mod5 (Cell polarity protein mod5) in Schizosaccharomyces pombe

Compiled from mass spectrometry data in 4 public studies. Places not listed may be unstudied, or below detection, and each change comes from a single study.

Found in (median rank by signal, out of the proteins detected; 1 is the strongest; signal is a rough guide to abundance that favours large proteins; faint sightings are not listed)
• cultured cells — #2400 of 3600 (1 study)

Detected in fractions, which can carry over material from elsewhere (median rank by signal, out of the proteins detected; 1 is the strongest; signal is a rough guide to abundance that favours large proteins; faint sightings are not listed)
• cultured cells, culture medium — #750 of 2800 (1 study)

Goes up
• thiamine (3 h, slp1 repression) vs no thiamine (3 h) — fission yeast p41-nmt1:slp1 cells grown in EMM — 2.8x (n=4)
• phosphate-free medium for 4 h vs before starvation — Schizosaccharomyces pombe whole-cell lysates — 1.5x
• phosphate-free medium for 8 h vs before starvation — Schizosaccharomyces pombe whole-cell lysates — 1.8x
• phosphate-free medium for 12 h vs before starvation — Schizosaccharomyces pombe whole-cell lysates — 1.9x
• phosphate-free medium for 24 h vs before starvation — Schizosaccharomyces pombe whole-cell lysates — 1.7x